**Rattus norvegicus Ahsa1 Activator of 90 kDa heat shock protein ATPase homolog 1**

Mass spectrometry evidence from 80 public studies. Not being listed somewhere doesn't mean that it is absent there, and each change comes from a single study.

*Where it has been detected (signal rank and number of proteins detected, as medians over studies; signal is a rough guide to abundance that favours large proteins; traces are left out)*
- trigeminal ganglion  rank 280 of 4800 (1 study)
- heart primordium  rank 390 of 7200 (1 study)
- primitive heart tube  rank 430 of 7100 (1 study)
- spermatocytes  rank 370 of 4300 (1 study)
- RCS cells  rank 330 of 3400 (1 study)
- Sertoli cells  rank 410 of 4400 (1 study)
- spermatids  rank 420 of 4200 (1 study)
- medial prefrontal cortex  rank 450 of 4500 (1 study)
- spinal dorsal horn  rank 300 of 1700 (1 study)
- PC12 cells  rank 480 of 3700 (2 studies, 290 to 670)
- cortical neurons  rank 500 of 3300 (2 studies, 420 to 580)
- spinal cord  rank 730 of 6700 (2 studies, 620 to 840)
- NR8383 cells  rank 720 of 6000 (1 study)
- oligodendrocyte precursor cells  rank 550 of 3400 (1 study)
- astrocytes  rank 640 of 3700 (1 study)
- frontal cortex  rank 810 of 5800 (2 studies, 700 to 920)
- nucleus accumbens  rank 820 of 5900 (2 studies, 460 to 1200)
- cultured neuronal cells  rank 860 of 6300 (1 study)
- hippocampus  rank 710 of 4200 (10 studies, middle half 620 to 870)
- neocortex  rank 660 of 3300 (1 study)
- INS-1E cells  rank 1200 of 10000 (1 study)
- thymus  rank 740 of 3800 (1 study)
- cerebellar white matter  rank 850 of 4900 (1 study)
- brain  rank 710 of 3300 (5 studies, 580 to 920)
- blood  rank 460 of 1400 (1 study)
- medial amygdala  rank 880 of 4500 (1 study)
- cardiac fibroblasts  rank 690 of 2800 (1 study)
- left ventricle  rank 970 of 5400 (1 study)
- left atrium  rank 1000 of 5600 (1 study)
- ovary  rank 700 of 2400 (1 study)
- right ventricle  rank 1000 of 5300 (1 study)
- right atrium  rank 1100 of 5700 (1 study)
- cardiomyocytes  rank 930 of 4000 (3 studies, 710 to 1300)
- cerebellum molecular layer  rank 1100 of 5100 (1 study)
- submandibular gland  rank 1000 of 4700 (1 study)
- lung  rank 1400 of 7600 (2 studies, 1300 to 1400)
- INS-1 cells  rank 1100 of 5000 (1 study)
- neurointermediate lobe of pituitary  rank 1500 of 7400 (2 studies, 1400 to 1500)
- heart  rank 1100 of 4300 (8 studies, middle half 1000 to 1200)
- liver  rank 1100 of 3600 (8 studies, middle half 1000 to 1200)
- kidney  rank 1500 of 6200 (4 studies, 1300 to 1600)
- kidney tubules  rank 1500 of 5900 (1 study)
- heart left ventricle  rank 1100 of 3300 (4 studies, 730 to 1200)
- cerebrospinal fluid  rank 640 of 990 (1 study)
- ependymal cells  rank 700 of 1100 (1 study)
- glomerulus  rank 1700 of 6200 (1 study)
- skeletal muscle  rank 1300 of 3400 (1 study)
- testis  rank 1500 of 4400 (2 studies)
- primary hepatocytes  rank 1000 of 2200 (1 study)
- visual cortex  rank 1000 of 1900 (1 study)
- colon  rank 1000 of 1800 (1 study)
- bone marrow mesenchymal stromal cells  rank 2100 of 7300 (1 study)
- cardiomyocyte-neuron co-culture  rank 1300 of 2500 (1 study)
- cerebral cortex  rank 1600 of 3900 (1 study)
- prostate  rank 1700 of 3900 (1 study)
- R28 cells  rank 2500 of 4200 (1 study)
- atrial cardiomyocytes  rank 2700 of 4400 (1 study)

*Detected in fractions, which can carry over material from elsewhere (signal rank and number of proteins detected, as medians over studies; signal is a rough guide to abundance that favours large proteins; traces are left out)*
- INS-1E cells, cytoplasm  rank 570 of 6800 (1 study)
- cultured neuronal cells, culture medium  rank 430 of 2900 (1 study)
- frontal cortex, synaptosomes  rank 1100 of 6700 (1 study)
- L6 myoblasts, membranes  rank 1100 of 6200 (1 study)

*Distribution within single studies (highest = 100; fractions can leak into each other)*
- fractions of INS-1E cells: cytoplasm 100, whole 31, nucleus 2, membranes 1

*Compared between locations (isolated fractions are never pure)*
- Rattus norvegicus | brain vs liver | 1.6-fold higher (n=3)
- Rattus norvegicus INS-1E cells | cytoplasm vs total lysate | 2.3-fold higher (n=3)
- Rattus norvegicus INS-1E cells | membrane fraction vs total lysate | 26-fold lower (n=3)
- Rattus norvegicus INS-1E cells | nucleus vs total lysate | 14-fold lower (n=3)